TG 18:2_28:1

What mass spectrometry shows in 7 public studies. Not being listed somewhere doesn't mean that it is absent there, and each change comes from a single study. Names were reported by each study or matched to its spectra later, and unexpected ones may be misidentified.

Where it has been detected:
* blood plasma (Homo sapiens) — 3 studies
* blood serum (Homo sapiens) — 1 study
* umbilical cord blood plasma (Homo sapiens) — 1 study
* liver (Mus musculus) — 1 study

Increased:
* TLR4 ligand (48 h) vs no ligand, both preloaded with acetylated LDL [bone marrow-derived macrophages from male C57BL/6J mice]: quantified only in TLR4 + AcLDL (n=4)
* TLR7 ligand (48 h) vs no ligand, both preloaded with acetylated LDL [bone marrow-derived macrophages from male C57BL/6J mice]: quantified only in TLR7 + AcLDL (n=4)

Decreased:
* chronic 10% CCl4 vs olive oil control [liver of adult male mice]: 3.9-fold (n=6)